## Mus musculus Cat, Catalase (entries 1 to 296 of 593)

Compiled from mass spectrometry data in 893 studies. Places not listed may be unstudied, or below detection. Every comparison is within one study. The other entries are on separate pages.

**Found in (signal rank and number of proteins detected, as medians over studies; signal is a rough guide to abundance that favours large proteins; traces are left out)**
* hepatocytes: rank 18 of 3900 (5 studies, 10 to 170)
* liver: rank 27 of 4300 (99 studies, middle half 17 to 44)
* kidney: rank 30 of 4600 (29 studies, middle half 16 to 63)
* reticulocytes: rank 22 of 2000 (1 study)
* kidney tubules: rank 41 of 6100 (2 studies, 25 to 57)
* reprogrammed hepatocytes: rank 36 of 3800 (1 study)
* primary hepatocytes: rank 44 of 4900 (2 studies, 34 to 54)
* gonadal adipose tissue: rank 51 of 6400 (1 study)
* type II pneumocytes: rank 29 of 1600 (1 study)
* preosteoclasts: rank 59 of 5600 (1 study)
* subcutaneous adipose tissue: rank 64 of 6200 (2 studies, 57 to 70)
* alveolar type 2 cells: rank 55 of 3700 (1 study)
* kidney (Mus musculus with Mouse kidney parvovirus): rank 44 of 2100 (1 study)
* visceral adipose tissue: rank 79 of 6300 (2 studies, 73 to 85)
* kidney cortex: rank 55 of 1700 (2 studies, 29 to 81)
* epididymal white adipose tissue: rank 92 of 4800 (5 studies, 29 to 140)
* spinal cord stem cell cultures: rank 100 of 4900 (1 study)
* liver-recruited macrophages: rank 97 of 4600 (1 study)
* gonadal white adipocytes: rank 120 of 7600 (1 study)
* sublingual gland: rank 91 of 3900 (1 study)
* liver sinusoidal endothelial cells: rank 120 of 6500 (1 study)
* gonadal white adipose tissue: rank 55 of 1000 (1 study)
* submandibular gland: rank 110 of 3900 (1 study)
* subcutaneous white adipose tissue: rank 160 of 6100 (3 studies, 53 to 240)
* lung: rank 150 of 5000 (22 studies, middle half 110 to 300)
* bone marrow-derived dendritic cells (Mus musculus with Murine coronavirus): rank 110 of 2600 (1 study)
* small intestine: rank 180 of 5200 (3 studies, 85 to 450)
* splenic red pulp macrophages: rank 200 of 6400 (1 study)
* glomerulus: rank 160 of 4200 (5 studies, 71 to 640)
* blood basophils: rank 160 of 3700 (1 study)
* bone marrow-derived macrophages: rank 170 of 3600 (13 studies, middle half 79 to 290)
* adipose tissue: rank 240 of 6500 (1 study)
* abscess interface (Mus musculus with Staphylococcus aureus): rank 140 of 2200 (1 study)
* bone marrow-derived macrophages (Mus musculus with Mycobacterium avium): rank 140 of 2100 (1 study)
* intestinal organoids: rank 220 of 4600 (3 studies, 160 to 340)
* small intestine epithelium: rank 210 of 4200 (2 studies)
* KPK cells: rank 200 of 3700 (1 study)
* macrophages: rank 250 of 5500 (2 studies, 240 to 270)
* J774A.1 cells: rank 270 of 5900 (1 study)
* colon epithelium (Mus musculus with Citrobacter rodentium): rank 280 of 6300 (1 study)
* CGR8 cells: rank 280 of 6000 (1 study)
* cancer-associated fibroblasts: rank 270 of 5500 (1 study)
* pancreatic epithelial cells: rank 270 of 5400 (1 study)
* dorsal root ganglion macrophages: rank 170 of 1900 (1 study)
* bone marrow pro/pre-B cells: rank 250 of 4200 (1 study)
* AML12 cells: rank 260 of 4100 (3 studies, 75 to 530)
* peritoneal mast cells: rank 280 of 4700 (1 study)
* brown adipose tissue: rank 250 of 3800 (12 studies, middle half 180 to 400)
* retinal progenitor cells: rank 290 of 4700 (1 study)
* iKras PDAC cells: rank 300 of 5100 (1 study)
* pulmonary artery smooth muscle cells: rank 200 of 2200 (1 study)
* kidney medullary cells: rank 280 of 4200 (1 study)
* intestine: rank 350 of 6000 (4 studies, 41 to 610)
* cultured microglia: rank 380 of 7000 (1 study)
* N9 microglia: rank 370 of 6300 (1 study)
* KP-1 cells: rank 280 of 3600 (1 study)
* astrocytes: rank 380 of 6800 (2 studies, 290 to 480)
* jejunum: rank 320 of 4500 (4 studies, 47 to 710)
* immortalized bone marrow-derived macrophages: rank 320 of 4400 (5 studies, 190 to 700)
* immortalized macrophages: rank 280 of 3400 (2 studies, 240 to 320)
* T cells: rank 380 of 6100 (3 studies, 290 to 950)
* lung neutrophils: rank 300 of 3800 (1 study)
* urine: rank 180 of 1300 (2 studies, 160 to 190)
* podocytes: rank 360 of 5500 (2 studies, 330 to 390)
* dorsal root ganglion: rank 440 of 7900 (3 studies, 100 to 450)
* dendritic cells: rank 120 of 560 (1 study)
* trachea: rank 180 of 1300 (1 study)
* bone marrow-derived dendritic cells: rank 280 of 2900 (2 studies, 130 to 420)
* cortical astrocytes: rank 320 of 3900 (2 studies, 160 to 480)
* spleen: rank 430 of 6600 (11 studies, middle half 320 to 520)
* forebrain: rank 460 of 7600 (1 study)
* cortico-hippocampal neurons: rank 330 of 3800 (1 study)
* lymph node fibroblastic reticular cells: rank 280 of 2800 (1 study)
* spinal cord neural stem cells: rank 390 of 5400 (1 study)
* lung fibroblasts: rank 450 of 7100 (1 study)
* kidney abscess (Mus musculus with Staphylococcus aureus): rank 250 of 2100 (1 study)
* lung tumor: rank 390 of 5000 (2 studies, 350 to 440)
* glomeruli: rank 560 of 9700 (1 study)
* diaphragm: rank 440 of 6100 (1 study)
* cerebral microvessels: rank 270 of 2300 (1 study)
* forearm bone: rank 470 of 6400 (1 study)
* pelvis: rank 460 of 6100 (1 study)
* left ventricle: rank 410 of 4700 (6 studies, 300 to 1900)
* alveolar macrophages: rank 380 of 4000 (1 study)
* kidney glomerulus: rank 560 of 8800 (1 study)
* renal proximal tubule cells: rank 270 of 2000 (1 study)
* lineage-negative bone marrow cells: rank 380 of 4000 (1 study)
* ovary: rank 500 of 6900 (2 studies, 220 to 780)
* heart infarct border zone: rank 330 of 2900 (1 study)
* osteoclasts: rank 360 of 3400 (1 study)
* posterior presomitic mesoderm: rank 530 of 7400 (1 study)
* heart: rank 350 of 3300 (38 studies, middle half 320 to 460)
* blood progenitor cells: rank 560 of 8300 (1 study)
* MH22a cells: rank 500 of 6300 (1 study)
* sciatic nerve: rank 460 of 5500 (6 studies, 150 to 860)
* spleen B cells: rank 490 of 5900 (2 studies, 470 to 510)
* anterior presomitic mesoderm: rank 550 of 7500 (1 study)
* somites: rank 550 of 7500 (1 study)
* B cells: rank 500 of 6000 (3 studies, 470 to 710)
* cortical cultures: rank 330 of 2700 (2 studies, 300 to 370)
* pre-B cells: rank 350 of 3000 (2 studies, 180 to 530)
* peritoneal exudate cells: rank 450 of 4700 (1 study)
* B16-F10 cells: rank 570 of 7400 (1 study)
* back skin: rank 400 of 3600 (1 study)
* right atrium: rank 500 of 5500 (2 studies, 260 to 740)
* bone marrow: rank 350 of 2600 (5 studies, 250 to 720)
* cortical neurons (Mus musculus with West Nile virus): rank 470 of 4800 (1 study)
* TtT/GF cells: rank 300 of 2000 (1 study)
* cortical cultures (Mus musculus with Human alphaherpesvirus 1): rank 440 of 4100 (1 study)
* skeletal muscle endothelial cells: rank 200 of 810 (1 study)
* right ventricle: rank 480 of 4800 (4 studies, 290 to 2000)
* soleus muscle: rank 420 of 3500 (8 studies, middle half 300 to 550)
* head: rank 540 of 5800 (1 study)
* aorta: rank 370 of 2800 (6 studies, 250 to 920)
* left atrium: rank 510 of 5300 (2 studies, 300 to 720)
* heart endothelial cells: rank 210 of 820 (1 study)
* heart left ventricle: rank 360 of 2500 (8 studies, middle half 350 to 370)
* forepaw: rank 430 of 3500 (1 study)
* C2C12 cells: rank 570 of 6100 (2 studies, 470 to 660)
* neural stem cells: rank 440 of 3600 (4 studies, 76 to 860)
* muscle: rank 430 of 3500 (1 study)
* colon epithelial cells: rank 500 of 4700 (5 studies, 380 to 890)
* BV-2 cells: rank 570 of 6000 (5 studies, 360 to 1500)
* liver endothelial cells: rank 470 of 4100 (1 study)
* pancreatic cancer cells: rank 630 of 7100 (1 study)
* Hoxb8-derived macrophages: rank 540 of 5100 (2 studies, 390 to 690)
* cecum: rank 490 of 4200 (1 study)
* gastric epithelial cells: rank 500 of 4400 (1 study)
* muscle-tendon junction: rank 440 of 3400 (1 study)
* calvaria: rank 510 of 4600 (1 study)
* mesangial cells: rank 450 of 3500 (1 study)
* mammary xenograft tumor (Homo sapiens with Mus musculus): rank 690 of 8100 (1 study)
* small cell lung cancer cells: rank 600 of 5700 (1 study)
* lung endothelial cells: rank 240 of 900 (1 study)
* neocortex: rank 570 of 5100 (1 study)
* paw skin: rank 670 of 6900 (2 studies, 560 to 770)
* preCFU-E bone marrow progenitors: rank 530 of 4400 (1 study)
* neuroblastoma tumor: rank 730 of 8200 (2 studies, 550 to 910)
* glomerular endothelial cells: rank 510 of 4000 (1 study)
* MutuDC cells: rank 660 of 6400 (1 study)
* peritoneal macrophages: rank 680 of 6800 (1 study)
* proximal colon: rank 640 of 5900 (1 study)
* spermatocytes: rank 690 of 7000 (1 study)
* monocytic MDSCs: rank 360 of 1900 (1 study)
* large intestine: rank 720 of 7300 (1 study)
* tenocytes: rank 670 of 6200 (1 study)
* circle of Willis: rank 540 of 4000 (1 study)
* blood myeloid cells: rank 670 of 6000 (1 study)
* thymus: rank 770 of 7800 (3 studies, 580 to 840)
* mIMCD-3 cells: rank 630 of 5100 (2 studies, 570 to 690)
* pancreatic cancer organoids: rank 630 of 5100 (1 study)
* intestinal epithelial cells: rank 760 of 7300 (1 study)
* hippocampal neurons: rank 770 of 7300 (2 studies, 700 to 840)
* lung adenocarcinoma cells: rank 670 of 5500 (1 study)
* skin: rank 480 of 2600 (4 studies, 230 to 760)
* AML cells: rank 700 of 5600 (1 study)
* Ba/F3 cells: rank 660 of 4900 (3 studies, 660 to 920)
* neural progenitor cells: rank 460 of 2400 (3 studies, 380 to 1300)
* RAW264.7 cells: rank 660 of 4900 (5 studies, 300 to 920)
* primary myoblasts: rank 670 of 5000 (2 studies, 360 to 990)
* embryo: rank 720 of 5700 (1 study)
* brain endothelial cells: rank 530 of 3100 (7 studies, 170 to 870)
* hematopoietic progenitor cells: rank 780 of 6600 (1 study)
* embryo head: rank 830 of 7400 (1 study)
* RAW264.7 cells (Mus musculus with Streptococcus suis): rank 510 of 2800 (1 study)
* IMG microglial cells: rank 850 of 7700 (2 studies, 740 to 960)
* pluripotent stem cells: rank 810 of 7000 (1 study)
* fetal liver HSPCs: rank 600 of 3800 (1 study)
* back skin dermis: rank 430 of 1900 (1 study)
* inhibitory forebrain neurons: rank 600 of 3800 (1 study)
* ileum: rank 390 of 1600 (3 studies, 170 to 400)
* mixed forebrain culture: rank 580 of 3300 (1 study)
* cochlea: rank 360 of 1300 (1 study)
* lacrimal gland: rank 390 of 1500 (1 study)
* femur: rank 620 of 3700 (2 studies, 420 to 820)
* brainstem: rank 720 of 5000 (2 studies, 640 to 800)
* skeletal muscle fibers: rank 420 of 1700 (2 studies, 220 to 620)
* fibroblasts: rank 830 of 6400 (2 studies, 620 to 1000)
* middle cerebral artery: rank 340 of 1100 (1 study)
* microglia: rank 790 of 5600 (10 studies, middle half 540 to 1200)
* hippocampal slice culture: rank 450 of 1800 (1 study)
* leukemia stem cells: rank 830 of 6100 (2 studies, 770 to 900)
* tendon: rank 590 of 3000 (2 studies, 310 to 870)
* spermatogonia: rank 840 of 5900 (2 studies, 610 to 1100)
* B16 cells: rank 820 of 5600 (1 study)
* thoracic aorta: rank 730 of 4400 (2 studies, 230 to 1200)
* ear dermis: rank 490 of 2000 (1 study)
* gastruloids: rank 790 of 5000 (1 study)
* rod photoreceptors: rank 360 of 1100 (1 study)
* saliva: rank 580 of 2700 (1 study)
* lens fiber cells: rank 540 of 2300 (1 study)
* 3T3-L1 adipocytes: rank 610 of 3000 (1 study)
* rectus femoris muscle: rank 580 of 2700 (1 study)
* bone marrow monocytes: rank 720 of 4100 (1 study)
* cardiomyocytes: rank 450 of 1600 (4 studies, 360 to 550)
* marginal zone B cells: rank 790 of 4900 (1 study)
* splenic marginal zone B cells: rank 790 of 4900 (1 study)
* Hoxb8 progenitor cells: rank 780 of 4800 (1 study)
* cortical neurons: rank 790 of 4900 (9 studies, middle half 420 to 830)
* preMegE bone marrow progenitors: rank 740 of 4200 (1 study)
* distal colon: rank 880 of 6000 (1 study)
* testis: rank 810 of 5200 (9 studies, middle half 650 to 920)
* ileum (Mus musculus with Schistosoma mansoni): rank 370 of 1100 (1 study)
* bone marrow stromal cells: rank 320 of 800 (1 study)
* activated CD4+ T cells: rank 780 of 4600 (2 studies, 570 to 990)
* BMA3.1A7 cells: rank 860 of 5500 (1 study)
* blood plasma: rank 330 of 840 (10 studies, middle half 280 to 430)
* tail tendon: rank 560 of 2300 (1 study)
* colon absorptive progenitor cells: rank 470 of 1600 (1 study)
* LM3 cells: rank 900 of 5800 (1 study)
* CD4+ T cells: rank 930 of 6100 (9 studies, middle half 630 to 1100)
* cortical GFP-negative cells: rank 750 of 3900 (2 studies, 620 to 880)
* mammary tumor cells: rank 630 of 2800 (2 studies, 560 to 700)
* cytotoxic T cells: rank 980 of 6600 (5 studies, 960 to 1100)
* pericytes: rank 860 of 5000 (1 study)
* suprachiasmatic nucleus: rank 470 of 1500 (1 study)
* skin fibroblasts: rank 900 of 5400 (1 study)
* embryonic fibroblasts: rank 850 of 4800 (26 studies, middle half 680 to 1300)
* Y1 cells: rank 710 of 3400 (1 study)
* spleen T cells: rank 710 of 3300 (1 study)
* γδT17 cells: rank 980 of 6100 (1 study)
* LLC cells: rank 930 of 5500 (1 study)
* bone marrow inflammatory monocytes: rank 1000 of 6700 (1 study)
* activated B cells: rank 1100 of 7800 (2 studies, 990 to 1200)
* blood plasma (Mus musculus with Candida albicans): rank 270 of 450 (1 study)
* Hoxb8-derived neutrophils: rank 800 of 3900 (1 study)
* ascites: rank 490 of 1500 (2 studies, 370 to 610)
* mast cells: rank 1100 of 6600 (1 study)
* NCU10K cells: rank 790 of 3600 (1 study)
* Th2 cells: rank 1100 of 7200 (2 studies, 810 to 1400)
* C2C12 myoblasts: rank 560 of 1700 (1 study)
* NIH-3T3 cells: rank 880 of 4300 (9 studies, middle half 690 to 1200)
* lens: rank 750 of 3100 (2 studies, 720 to 780)
* primary neurons: rank 1300 of 9200 (1 study)
* RIL-175 cells: rank 590 of 1900 (1 study)
* natural killer cells: rank 920 of 4600 (2 studies, 880 to 960)
* colon enterocytes: rank 530 of 1500 (1 study)
* embryonic cerebral cortex: rank 1100 of 6200 (2 studies, 980 to 1200)
* stomach: rank 1200 of 7700 (3 studies, 860 to 1300)
* cortical thymic epithelial cells: rank 750 of 2900 (1 study)
* NSC-34 cells: rank 1100 of 6300 (1 study)
* ML-1 cells: rank 1200 of 7000 (1 study)
* activated splenocytes: rank 1000 of 5000 (1 study)
* colon crypt stem cells: rank 570 of 1600 (1 study)
* blood serum: rank 410 of 840 (3 studies, 210 to 490)
* Neuro-2a cells: rank 1200 of 6900 (3 studies, 1000 to 2100)
* skeletal muscle: rank 830 of 3200 (14 studies, middle half 480 to 1200)
* embryonic stem cells: rank 1000 of 4900 (26 studies, middle half 700 to 1500)
* small mesenteric artery: rank 480 of 1100 (1 study)
* naive CD4+ T cells: rank 870 of 3500 (4 studies, 350 to 1100)
* granulosa cells: rank 840 of 3200 (1 study)
* quadriceps muscle: rank 830 of 3100 (3 studies, 650 to 1600)
* MEF cells: rank 1100 of 5100 (1 study)
* naive CD8+ T cells: rank 1000 of 4700 (2 studies, 1000 to 1100)
* CD8+ T cells: rank 1200 of 6500 (14 studies, middle half 890 to 1500)
* sperm: rank 980 of 4200 (3 studies, 720 to 1600)
* cortical projection neurons: rank 570 of 1400 (1 study)
* spinal cord: rank 870 of 3300 (5 studies, 620 to 1100)
* Purkinje cells: rank 790 of 2600 (1 study)
* calvarial osteoblasts: rank 1100 of 4800 (1 study)
* T-cell blasts: rank 990 of 4100 (1 study)
* Hoxb8-FL cells: rank 790 of 2600 (1 study)
* feces (microbial community with Mus musculus): rank 440 of 750 (1 study)
* tibialis anterior muscle: rank 710 of 2000 (3 studies, 690 to 1000)
* tear fluid: rank 520 of 1100 (1 study)
* extensor digitorum longus muscle: rank 940 of 3400 (2 studies, 590 to 1300)
* CLU177 cells: rank 1000 of 4100 (1 study)
* lung tumor-derived cells: rank 690 of 1800 (1 study)
* thalamus: rank 1500 of 8800 (1 study)
* cerebellum: rank 980 of 3600 (11 studies, middle half 850 to 1300)
* induced regulatory T cells: rank 1000 of 3800 (1 study)
* MPC3 cells: rank 820 of 2500 (1 study)
* LSK hematopoietic stem and progenitor cells: rank 640 of 1500 (1 study)
* lymph node T cells: rank 1400 of 7000 (1 study)
* flexor digitorum brevis muscle: rank 680 of 1700 (1 study)
* aortic arch: rank 740 of 1900 (2 studies, 300 to 1200)
* peripheral nerve: rank 920 of 2900 (1 study)
* gastrocnemius muscle: rank 950 of 3100 (6 studies, 810 to 1700)
* colon: rank 1000 of 3400 (11 studies, middle half 860 to 1400)
* colon secretory progenitor cells: rank 600 of 1100 (1 study)
* hepatoma cells: rank 1700 of 8600 (1 study)
* cardiac endothelial cells: rank 850 of 2100 (1 study)
* colon (Mus musculus with Citrobacter rodentium): rank 1300 of 4700 (1 study)
* synovial fluid: rank 820 of 2000 (1 study)
* intestinal crypts: rank 1100 of 3800 (2 studies, 900 to 1400)
* triceps brachii muscle: rank 840 of 2000 (1 study)
* mini-oocytes: rank 1500 of 6000 (1 study)
* cerebral cortex: rank 1300 of 4800 (14 studies, middle half 1100 to 1900)
* cardiac outflow tract: rank 1600 of 6200 (1 study)
* aortic root: rank 980 of 2400 (1 study)
* activated T cells: rank 950 of 2300 (1 study)
* pancreas: rank 1400 of 4800 (4 studies, 360 to 1700)
* ventral tegmental area: rank 1100 of 3200 (1 study)
* brain: rank 1500 of 5200 (38 studies, middle half 1000 to 1700)
* muscle satellite cells: rank 1100 of 2700 (1 study)
* Th17 cells: rank 1400 of 4600 (2 studies)